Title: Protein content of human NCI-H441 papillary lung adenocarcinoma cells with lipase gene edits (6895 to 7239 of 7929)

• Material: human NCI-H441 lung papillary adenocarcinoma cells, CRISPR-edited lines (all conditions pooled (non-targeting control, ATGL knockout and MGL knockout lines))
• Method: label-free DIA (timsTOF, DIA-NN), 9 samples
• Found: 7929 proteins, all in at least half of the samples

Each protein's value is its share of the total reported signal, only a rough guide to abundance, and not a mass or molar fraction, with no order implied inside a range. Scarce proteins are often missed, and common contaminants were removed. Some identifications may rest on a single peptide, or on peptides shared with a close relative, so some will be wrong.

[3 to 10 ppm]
• ABCA7 (Phospholipid-transporting ATPase ABCA7) [Q8IZY2]
• ABCB9 (ABC-type oligopeptide transporter ABCB9) [Q9NP78]
• ABLIM3 (Actin-binding LIM protein 3) [O94929]
• AHCYL2 (Adenosylhomocysteinase 3) [Q96HN2]
• AKAP11 (A-kinase anchor protein 11) [Q9UKA4]
• AKT3 (RAC-gamma serine/threonine-protein kinase) [Q9Y243]
• ALG13 (UDP-N-acetylglucosamine transferase subunit ALG13) [Q9NP73]
• ALKBH7 (Alpha-ketoglutarate-dependent dioxygenase alkB homolog 7, mitochondrial) [Q9BT30]
• AMMECR1L (AMMECR1-like protein) [Q6DCA0]
• AMN1 (Protein AMN1 homolog) [Q8IY45]
• ANAPC13 (Anaphase-promoting complex subunit 13) [Q9BS18]
• ANGEL1 (Protein angel homolog 1) [Q9UNK9]
• ANGEL2 (Protein angel homolog 2) [Q5VTE6]
• ANKRD13C (Ankyrin repeat domain-containing protein 13C) [Q8N6S4]
• AP5M1 (AP-5 complex subunit mu-1) [Q9H0R1]
• AP5Z1 (AP-5 complex subunit zeta-1) [O43299]
• ARHGEF35 (Rho guanine nucleotide exchange factor 35) [A5YM69]
• ARL13B (ADP-ribosylation factor-like protein 13B) [Q3SXY8]
• ASB6 (Ankyrin repeat and SOCS box protein 6) [Q9NWX5]
• ASS1 (Argininosuccinate synthase) [P00966]
• ATP2C2 (Calcium-transporting ATPase type 2C member 2) [O75185]
• AZI2 (5-azacytidine-induced protein 2) [Q9H6S1]
• B3GLCT (Beta-1,3-glucosyltransferase) [Q6Y288]
• B4GALT3 (Beta-1,4-galactosyltransferase 3) [O60512]
• BCL9 (B-cell CLL/lymphoma 9 protein) [O00512]
• BHLHE40 (Class E basic helix-loop-helix protein 40) [O14503]
• BICDL2 (BICD family-like cargo adapter 2) [A1A5D9]
• BICRA (BRD4-interacting chromatin-remodeling complex-associated protein) [Q9NZM4]
• BLMH (Bleomycin hydrolase) [Q13867]
• BLTP1 (Bridge-like lipid transfer protein family member 1) [Q2LD37]
• BLTP3B (Bridge-like lipid transfer protein family member 3B) [A0JNW5]
• BRF1 (Transcription factor IIIB 90 kDa subunit) [Q92994]
• BTC (Probetacellulin) [P35070]
• BTD (Biotinidase) [P43251]
• C1GALT1C1 (C1GALT1-specific chaperone 1) [Q96EU7]
• C1orf226 (Uncharacterized protein C1orf226) [A1L170]
• C1RL (Complement C1r subcomponent-like protein) [Q9NZP8]
• C2CD2 (C2 domain-containing protein 2) [Q9Y426]
• C2CD3 (C2 domain-containing protein 3) [Q4AC94]
• C9orf72 (Guanine nucleotide exchange factor C9orf72) [Q96LT7]
• CALCOCO1 (Calcium-binding and coiled-coil domain-containing protein 1) [Q9P1Z2]
• CAPN5 (Calpain-5) [O15484]
• CCDC117 (Coiled-coil domain-containing protein 117) [Q8IWD4]
• CCDC149 (Coiled-coil domain-containing protein 149) [Q6ZUS6]
• CCDC85C (Coiled-coil domain-containing protein 85C) [A6NKD9]
• CCHCR1 (Coiled-coil alpha-helical rod protein 1) [Q8TD31]
• CCPG1 (Cell cycle progression protein 1) [Q9ULG6]
• CDC6 (Cell division control protein 6 homolog) [Q99741]
• CDCA7L (Cell division cycle-associated 7-like protein) [Q96GN5]
• CDIN1 (CDAN1-interacting nuclease 1) [Q9Y2V0]
• CDK10 (Cyclin-dependent kinase 10) [Q15131]
• CDK11A (Cyclin-dependent kinase 11A) [Q9UQ88]
• CDKN2B (Cyclin-dependent kinase 4 inhibitor B) [P42772]
• CDKN3 (Cyclin-dependent kinase inhibitor 3) [Q16667]
• CDT1 (DNA replication factor Cdt1) [Q9H211]
• CENPA (Histone H3-like centromeric protein A) [P49450]
• CENPE (Centromere-associated protein E) [Q02224]
• CENPP (Centromere protein P) [Q6IPU0]
• CENPS (Centromere protein S) [Q8N2Z9]
• CEP78 (Centrosomal protein of 78 kDa) [Q5JTW2]
• CFAP20DC (Protein CFAP20DC) [Q6ZVT6]
• CFAP97 (Cilia- and flagella-associated protein 97) [Q9P2B7]
• CFLAR (CASP8 and FADD-like apoptosis regulator) [O15519]
• CHD6 (Chromodomain-helicase-DNA-binding protein 6) [Q8TD26]
• CLCN2 (Chloride channel protein 2) [P51788]
• CLIP2 (CAP-Gly domain-containing linker protein 2) [Q9UDT6]
• CPEB2 (Cytoplasmic polyadenylation element-binding protein 2) [Q7Z5Q1]
• CRTC3 (CREB-regulated transcription coactivator 3) [Q6UUV7]
• CTDSP2 (Carboxy-terminal domain RNA polymerase II polypeptide A small phosphatase 2) [O14595]
• DALRD3 (DALR anticodon-binding domain-containing protein 3) [Q5D0E6]
• DAPK1 (Death-associated protein kinase 1) [P53355]
• DDHD1 (Phospholipase DDHD1) [Q8NEL9]
• DDX11 (ATP-dependent DNA helicase DDX11) [Q96FC9]
• DENND4A (C-myc promoter-binding protein) [Q7Z401]
• DESI1 (Desumoylating isopeptidase 1) [Q6ICB0]
• DGCR8 (Microprocessor complex subunit DGCR8) [Q8WYQ5]
• DHX40 (Probable ATP-dependent RNA helicase DHX40) [Q8IX18]
• DHX58 (ATP-dependent RNA helicase DHX58) [Q96C10]
• DMXL1 (DmX-like protein 1) [Q9Y485]
• DNA2 (DNA replication ATP-dependent helicase/nuclease DNA2) [P51530]
• DNASE1L1 (Deoxyribonuclease-1-like 1) [P49184]
• DYNC2I1 (Cytoplasmic dynein 2 intermediate chain 1) [Q8WVS4]
• EAPP (E2F-associated phosphoprotein) [Q56P03]
• EHD3 (EH domain-containing protein 3) [Q9NZN3]
• ENTPD3 (Ectonucleoside triphosphate diphosphohydrolase 3) [O75355]
• EP300 (Histone acetyltransferase p300) [Q09472]
• EPC2 (Enhancer of polycomb homolog 2) [Q52LR7]
• ERCC1 (DNA excision repair protein ERCC-1) [P07992]
• ERICH1 (Glutamate-rich protein 1) [Q86X53]
• ETFRF1 (Electron transfer flavoprotein regulatory factor 1) [Q6IPR1]
• ETV3 (ETS translocation variant 3) [P41162]
• EVI5 (Ecotropic viral integration site 5 protein homolog) [O60447]
• F13A1 (Coagulation factor XIII A chain) [P00488]
• FAIM (Fas apoptotic inhibitory molecule 1) [Q9NVQ4]
• FAM117A (Protein FAM117A) [Q9C073]
• FAM118B (Protein FAM118B) [Q9BPY3]
• FBH1 (F-box DNA helicase 1) [Q8NFZ0]
• FBXL17 (F-box/LRR-repeat protein 17) [Q9UF56]
• FBXL4 (F-box/LRR-repeat protein 4) [Q9UKA2]
• FBXO33 (F-box only protein 33) [Q7Z6M2]
• FBXO42 (F-box only protein 42) [Q6P3S6]
• FBXW8 (F-box/WD repeat-containing protein 8) [Q8N3Y1]
• FCHO1 (F-BAR domain only protein 1) [O14526]
• FEM1B (Protein fem-1 homolog B) [Q9UK73]
• FER (Tyrosine-protein kinase Fer) [P16591]
• FGFRL1 (Fibroblast growth factor receptor-like 1) [Q8N441]
• FHOD3 (FH1/FH2 domain-containing protein 3) [Q2V2M9]
• FOXJ2 (Forkhead box protein J2) [Q9P0K8]
• FOXRED2 (FAD-dependent oxidoreductase domain-containing protein 2) [Q8IWF2]
• FRS2 (Fibroblast growth factor receptor substrate 2) [Q8WU20]
• FZR1 (Fizzy-related protein homolog) [Q9UM11]
• GAB1 (GRB2-associated-binding protein 1) [Q13480]
• GBA2 (Non-lysosomal glucosylceramidase) [Q9HCG7]
• GCNT2 (N-acetyllactosaminide beta-1,6-N-acetylglucosaminyl-transferase) [Q8N0V5]
• GDPD1 (Lysophospholipase D GDPD1) [Q8N9F7]
• GLRX2 (Glutaredoxin-2, mitochondrial) [Q9NS18]
• GMIP (GEM-interacting protein) [Q9P107]
• GPATCH2 (G patch domain-containing protein 2) [Q9NW75]
• GPBP1 (Vasculin) [Q86WP2]
• GPSM2 (G-protein-signaling modulator 2) [P81274]
• GSTT1 (Glutathione S-transferase theta-1) [P30711]
• HABP4 (Intracellular hyaluronan-binding protein 4) [Q5JVS0]
• HAUS1 (HAUS augmin-like complex subunit 1) [Q96CS2]
• HCAR1 (Hydroxycarboxylic acid receptor 1) [Q9BXC0]
• HLA-E (HLA class I histocompatibility antigen, alpha chain E) [P13747]
• HMGN3 (High mobility group nucleosome-binding domain-containing protein 3) [Q15651]
• HS1BP3 (HCLS1-binding protein 3) [Q53T59]
• HS3ST3B1 (Heparan sulfate glucosamine 3-O-sulfotransferase 3B1) [Q9Y662]
• HSBP1 (Heat shock factor-binding protein 1) [O75506]
• HSPBAP1 (HSPB1-associated protein 1) [Q96EW2]
• HYI (Putative hydroxypyruvate isomerase) [Q5T013]
• ICOSLG (ICOS ligand) [O75144]
• IDUA (Alpha-L-iduronidase) [P35475]
• IFNGR1 (Interferon gamma receptor 1) [P15260]
• IFT57 (Intraflagellar transport protein 57 homolog) [Q9NWB7]
• IL10RB (Interleukin-10 receptor subunit beta) [Q08334]
• IL18R1 (Interleukin-18 receptor 1) [Q13478]
• IL6ST (Interleukin-6 receptor subunit beta) [P40189]
• INO80B (INO80 complex subunit B) [Q9C086]
• IQSEC2 (IQ motif and SEC7 domain-containing protein 2) [Q5JU85]
• IRF2 (Interferon regulatory factor 2) [P14316]
• IRF7 (Interferon regulatory factor 7) [Q92985]
• ISG20 (Interferon-stimulated gene 20 kDa protein) [Q96AZ6]
• ITGA1 (Integrin alpha-1) [P56199]
• JADE3 (Protein Jade-3) [Q92613]
• KANSL1 (KAT8 regulatory NSL complex subunit 1) [Q7Z3B3]
• KANSL2 (KAT8 regulatory NSL complex subunit 2) [Q9H9L4]
• KBTBD4 (Kelch repeat and BTB domain-containing protein 4) [Q9NVX7]
• KCNAB2 (Voltage-gated potassium channel subunit beta-2) [Q13303]
• KCNN4 (Intermediate conductance calcium-activated potassium channel protein 4) [O15554]
• KCTD10 (BTB/POZ domain-containing adapter for CUL3-mediated RhoA degradation protein 3) [Q9H3F6]
• KDM8 (Bifunctional peptidase and arginyl-hydroxylase JMJD5) [Q8N371]
• KLF16 (Krueppel-like factor 16) [Q9BXK1]
• KLHL20 (Kelch-like protein 20) [Q9Y2M5]
• KLHL42 (Kelch-like protein 42) [Q9P2K6]
• KLHL7 (Kelch-like protein 7) [Q8IXQ5]
• KLHL9 (Kelch-like protein 9) [Q9P2J3]
• KRTCAP3 (Keratinocyte-associated protein 3) [Q53RY4]
• KSR1 (Kinase suppressor of Ras 1) [Q8IVT5]
• L3MBTL2 (Lethal(3)malignant brain tumor-like protein 2) [Q969R5]
• LIPT1 (Lipoyl amidotransferase LIPT1, mitochondrial) [Q9Y234]
• LMF1 (Lipase maturation factor 1) [Q96S06]
• LRIF1 (Ligand-dependent nuclear receptor-interacting factor 1) [Q5T3J3]
• LRRC42 (Leucine-rich repeat-containing protein 42) [Q9Y546]
• LRRC8D (Volume-regulated anion channel subunit LRRC8D) [Q7L1W4]
• LYRM2 (LYR motif-containing protein 2) [Q9NU23]
• LYST (Lysosomal-trafficking regulator) [Q99698]
• MACROH2A2 (Core histone macro-H2A.2) [Q9P0M6]
• MAN2B2 (Epididymis-specific alpha-mannosidase) [Q9Y2E5]
• MAPKAP1 (Target of rapamycin complex 2 subunit MAPKAP1) [Q9BPZ7]
• MAST2 (Microtubule-associated serine/threonine-protein kinase 2) [Q6P0Q8]
• MAST4 (Microtubule-associated serine/threonine-protein kinase 4) [O15021]
• MBD6 (Methyl-CpG-binding domain protein 6) [Q96DN6]
• MDFIC (MyoD family inhibitor domain-containing protein) [Q9P1T7]
• MED13L (Mediator of RNA polymerase II transcription subunit 13-like) [Q71F56]
• MFAP3 (Microfibril-associated glycoprotein 3) [P55082]
• MGAT5 (Alpha-1,6-mannosylglycoprotein 6-beta-N-acetylglucosaminyltransferase A) [Q09328]
• MINDY1 (Ubiquitin carboxyl-terminal hydrolase MINDY-1) [Q8N5J2]
• MLYCD (Malonyl-CoA decarboxylase, mitochondrial) [O95822]
• MMS22L (Protein MMS22-like) [Q6ZRQ5]
• MON1A (Vacuolar fusion protein MON1 homolog A) [Q86VX9]
• MON1B (Vacuolar fusion protein MON1 homolog B) [Q7L1V2]
• MT1X (Metallothionein-1X) [P80297]
• MTF2 (Metal-response element-binding transcription factor 2) [Q9Y483]
• MTRF1 (Peptide chain release factor 1, mitochondrial) [O75570]
• MUL1 (Mitochondrial ubiquitin ligase activator of NFKB 1) [Q969V5]
• NAA80 (N-alpha-acetyltransferase 80) [Q93015]
• NAV1 (Neuron navigator 1) [Q8NEY1]
• NCOA4 (Nuclear receptor coactivator 4) [Q13772]
• NDUFA1 (NADH dehydrogenase [ubiquinone] 1 alpha subcomplex subunit 1) [O15239]
• NEU3 (Sialidase-3) [Q9UQ49]
• NFKBIL1 (NF-kappa-B inhibitor-like protein 1) [Q9UBC1]
• NOS3 (Nitric oxide synthase 3) [P29474]
• NPAT (Protein NPAT) [Q14207]
• NR1H2 (Oxysterols receptor LXR-beta) [P55055]
• NR2C1 (Nuclear receptor subfamily 2 group C member 1) [P13056]
• NRDE2 (Nuclear exosome regulator NRDE2) [Q9H7Z3]
• ODF2L (Protein BCAP) [Q9ULJ1]
• OSCP1 (Protein OSCP1) [Q8WVF1]
• P3H2 (Prolyl 3-hydroxylase 2) [Q8IVL5]
• PAG1 (Phosphoprotein associated with glycosphingolipid-enriched microdomains 1) [Q9NWQ8]
• PAIP2 (Polyadenylate-binding protein-interacting protein 2) [Q9BPZ3]
• PAN2 (PAN2-PAN3 deadenylation complex catalytic subunit PAN2) [Q504Q3]
• PARP2 (Poly [ADP-ribose] polymerase 2) [Q9UGN5]
• PCNX3 (Pecanex-like protein 3) [Q9H6A9]
• PEX13 (Peroxisomal membrane protein PEX13) [Q92968]
• PHF21A (PHD finger protein 21A) [Q96BD5]
• PIGN (GPI ethanolamine phosphate transferase 1) [O95427]
• PIKFYVE (1-phosphatidylinositol 3-phosphate 5-kinase) [Q9Y2I7]
• PIMREG (Protein PIMREG) [Q9BSJ6]
• PLEKHA3 (Pleckstrin homology domain-containing family A member 3) [Q9HB20]
• PLEKHG2 (Pleckstrin homology domain-containing family G member 2) [Q9H7P9]
• PLEKHN1 (Pleckstrin homology domain-containing family N member 1) [Q494U1]
• PLEKHO2 (Pleckstrin homology domain-containing family O member 2) [Q8TD55]
• PLSCR3 (Phospholipid scramblase 3) [Q9NRY6]
• PMAIP1 (Phorbol-12-myristate-13-acetate-induced protein 1) [Q13794]
• POM121 (Nuclear envelope pore membrane protein POM 121) [Q96HA1]
• POSTN (Periostin) [Q15063]
• PPFIA3 (Liprin-alpha-3) [O75145]
• PPFIBP2 (Liprin-beta-2) [Q8ND30]
• PPP1R14C (Protein phosphatase 1 regulatory subunit 14C) [Q8TAE6]
• PPP1R37 (Protein phosphatase 1 regulatory subunit 37) [O75864]
• PRADC1 (Protease-associated domain-containing protein 1) [Q9BSG0]
• PRAG1 (Inactive tyrosine-protein kinase PRAG1) [Q86YV5]
• PRMT9 (Protein arginine N-methyltransferase 9) [Q6P2P2]
• PRSS22 (Brain-specific serine protease 4) [Q9GZN4]
• PSMC3IP (Homologous-pairing protein 2 homolog) [Q9P2W1]
• PTAFR (Platelet-activating factor receptor) [P25105]
• PTCD2 (Pentatricopeptide repeat-containing protein 2, mitochondrial) [Q8WV60]
• PTK6 (Protein-tyrosine kinase 6) [Q13882]
• PTP4A1 (Protein tyrosine phosphatase type IVA 1) [Q93096]
• PTPRU (Receptor-type tyrosine-protein phosphatase U) [Q92729]
• PXMP4 (Peroxisomal membrane protein 4) [Q9Y6I8]
• PYCARD (Apoptosis-associated speck-like protein containing a CARD) [Q9ULZ3]
• R3HCC1L (Coiled-coil domain-containing protein R3HCC1L) [Q7Z5L2]
• RANGRF (Ran guanine nucleotide release factor) [Q9HD47]
• RASSF3 (Ras association domain-containing protein 3) [Q86WH2]
• RASSF5 (Ras association domain-containing protein 5) [Q8WWW0]
• RBM41 (RNA-binding protein 41) [Q96IZ5]
• RBM4B (RNA-binding protein 4B) [Q9BQ04]
• RFXAP (Regulatory factor X-associated protein) [O00287]
• RGS14 (Regulator of G-protein signaling 14) [O43566]
• RHBDF2 (Inactive rhomboid protein 2) [Q6PJF5]
• RILPL1 (RILP-like protein 1) [Q5EBL4]
• RNF187 (E3 ubiquitin-protein ligase RNF187) [Q5TA31]
• RNF34 (E3 ubiquitin-protein ligase RNF34) [Q969K3]
• ROR1 (Inactive tyrosine-protein kinase transmembrane receptor ROR1) [Q01973]
• RSAD1 (Radical S-adenosyl methionine domain-containing protein 1, mitochondrial) [Q9HA92]
• RWDD2B (RWD domain-containing protein 2B) [P57060]
• SAC3D1 (SAC3 domain-containing protein 1) [A6NKF1]
• SECTM1 (Secreted and transmembrane protein 1) [Q8WVN6]
• SELENON (Selenoprotein N) [Q9NZV5]
• SEMA7A (Semaphorin-7A) [O75326]
• SENP8 (Sentrin-specific protease 8) [Q96LD8]
• SERPINF1 (Pigment epithelium-derived factor) [P36955]
• SESTD1 (SEC14 domain and spectrin repeat-containing protein 1) [Q86VW0]
• SGO1 (Shugoshin 1) [Q5FBB7]
• SH3BP5L (SH3 domain-binding protein 5-like) [Q7L8J4]
• SIDT2 (SID1 transmembrane family member 2) [Q8NBJ9]
• SIVA1 (Apoptosis regulatory protein Siva) [O15304]
• SKI (Ski oncogene) [P12755]
• SKIL (Ski-like protein) [P12757]
• SLC25A26 (Mitochondrial S-adenosylmethionine carrier protein) [Q70HW3]
• SLC25A29 (Mitochondrial basic amino acids transporter) [Q8N8R3]
• SLC25A32 (Solute carrier family 25 member 32) [Q9H2D1]
• SLC30A6 (Zinc transporter 6) [Q6NXT4]
• SLC39A14 (Metal cation symporter ZIP14) [Q15043]
• SLC41A3 (Solute carrier family 41 member 3) [Q96GZ6]
• SLC9A1 (Sodium/hydrogen exchanger 1) [P19634]
• SMAD1 (Mothers against decapentaplegic homolog 1) [Q15797]
• SMC1B (Structural maintenance of chromosomes protein 1B) [Q8NDV3]
• SMIM19 (Small integral membrane protein 19) [Q96E16]
• SMUG1 (Single-strand selective monofunctional uracil DNA glycosylase) [Q53HV7]
• SMYD2 (N-lysine methyltransferase SMYD2) [Q9NRG4]
• SNAP47 (Synaptosomal-associated protein 47) [Q5SQN1]
• SNTG1 (Gamma-1-syntrophin) [Q9NSN8]
• SOWAHC (Ankyrin repeat domain-containing protein SOWAHC) [Q53LP3]
• SPINDOC (Spindlin interactor and repressor of chromatin-binding protein) [Q9BUA3]
• SPRYD3 (SPRY domain-containing protein 3) [Q8NCJ5]
• SPRYD7 (SPRY domain-containing protein 7) [Q5W111]
• SRXN1 (Sulfiredoxin-1) [Q9BYN0]
• ST7 (Suppressor of tumorigenicity 7 protein) [Q9NRC1]
• STK17A (Serine/threonine-protein kinase 17A) [Q9UEE5]
• STXBP5 (Syntaxin-binding protein 5) [Q5T5C0]
• STYX (Serine/threonine/tyrosine-interacting protein) [Q8WUJ0]
• SULT1C2 (Sulfotransferase 1C2) [O00338]
• TACC2 (Transforming acidic coiled-coil-containing protein 2) [O95359]
• TEFM (Transcription elongation factor, mitochondrial) [Q96QE5]
• TESMIN (Tesmin) [Q9Y4I5]
• TEX30 (Testis-expressed protein 30) [Q5JUR7]
• THUMPD2 (U6 snRNA (guanine-N(2))-methyltransferase THUMPD2) [Q9BTF0]
• TIGD2 (Tigger transposable element-derived protein 2) [Q4W5G0]
• TM4SF18 (Transmembrane 4 L6 family member 18) [Q96CE8]
• TMCC3 (Transmembrane and coiled-coil domain protein 3) [Q9ULS5]
• TMEM131L (Transmembrane protein 131-like) [A2VDJ0]
• TMEM219 (Insulin-like growth factor-binding protein 3 receptor) [Q86XT9]
• TMEM53 (Transmembrane protein 53) [Q6P2H8]
• TMUB2 (Transmembrane and ubiquitin-like domain-containing protein 2) [Q71RG4]
• TNFRSF1A (Tumor necrosis factor receptor superfamily member 1A) [P19438]
• TNK2 (Activated CDC42 kinase 1) [Q07912]
• TNRC18 (Trinucleotide repeat-containing gene 18 protein) [O15417]
• TPM1 (Tropomyosin alpha-1 chain) [P09493]
• TPRN (Taperin) [Q4KMQ1]
• TRAF7 (E3 ubiquitin-protein ligase TRAF7) [Q6Q0C0]
• TRIM41 (E3 ubiquitin-protein ligase TRIM41) [Q8WV44]
• TRMT61B (tRNA (adenine(58)-N(1))-methyltransferase, mitochondrial) [Q9BVS5]
• TRPC4AP (Short transient receptor potential channel 4-associated protein) [Q8TEL6]
• TSPAN31 (Tetraspanin-31) [Q12999]
• TSPYL1 (Testis-specific Y-encoded-like protein 1) [Q9H0U9]
• TSR3 (18S rRNA aminocarboxypropyltransferase) [Q9UJK0]
• TULP3 (Tubby-related protein 3) [O75386]
• TWNK (Twinkle mtDNA helicase) [Q96RR1]
• UBN1 (Ubinuclein-1) [Q9NPG3]
• UNKL (Putative E3 ubiquitin-protein ligase UNKL) [Q9H9P5]
• UQCC4 (Ubiquinol-cytochrome c reductase complex assembly factor 4) [Q4G0I0]
• USP37 (Ubiquitin carboxyl-terminal hydrolase 37) [Q86T82]
• USP38 (Ubiquitin carboxyl-terminal hydrolase 38) [Q8NB14]
• USP4 (Ubiquitin carboxyl-terminal hydrolase 4) [Q13107]
• USP54 (Ubiquitin carboxyl-terminal hydrolase 54) [Q70EL1]
• VAMP4 (Vesicle-associated membrane protein 4) [O75379]
• VIL1 (Villin-1) [P09327]
• WASHC2C (WASH complex subunit 2C) [Q9Y4E1]
• WDR47 (WD repeat-containing protein 47) [O94967]
• WDR83 (WD repeat domain-containing protein 83) [Q9BRX9]
• WHR1 (Winged helix repair factor 1) [P49842]
• WWC3 (Protein WWC3) [Q9ULE0]
• YIPF2 (Protein YIPF2) [Q9BWQ6]
• ZBTB11 (Zinc finger and BTB domain-containing protein 11) [O95625]
• ZBTB21 (Zinc finger and BTB domain-containing protein 21) [Q9ULJ3]
• ZC3H12A (Endoribonuclease ZC3H12A) [Q5D1E8]
• ZC3H3 (Zinc finger CCCH domain-containing protein 3) [Q8IXZ2]
• ZHX3 (Zinc fingers and homeoboxes protein 3) [Q9H4I2]
• ZMYM1 (Zinc finger MYM-type protein 1) [Q5SVZ6]
• ZMYND11 (Zinc finger MYND domain-containing protein 11) [Q15326]
• ZNF106 (Zinc finger protein 106) [Q9H2Y7]
• ZNF141 (Zinc finger protein 141) [Q15928]
• ZNF281 (Zinc finger protein 281) [Q9Y2X9]
• ZNF292 (Zinc finger protein 292) [O60281]
• ZNF579 (Zinc finger protein 579) [Q8NAF0]
• ZNF629 (Zinc finger protein 629) [Q9UEG4]
• ZNF646 (Zinc finger protein 646) [O15015]
• ZNF652 (Zinc finger protein 652) [Q9Y2D9]
• ZNF668 (Zinc finger protein 668) [Q96K58]
• ZNF8 (Zinc finger protein 8) [P17098]
• ZZEF1 (Zinc finger ZZ-type and EF-hand domain-containing protein 1) [O43149]